**Danio rerio VRK serine/threonine kinase 3 (vrk3)**

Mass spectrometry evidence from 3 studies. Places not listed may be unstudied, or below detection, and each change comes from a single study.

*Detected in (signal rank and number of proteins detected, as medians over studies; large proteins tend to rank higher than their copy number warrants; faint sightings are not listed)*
  atrium [rank 2800 of 5300 (1 study)]
  ventricle [rank 2900 of 5000 (1 study)]
  larval trunk [rank 4000 of 6800 (1 study)]
  larva [rank 3900 of 6000 (1 study)]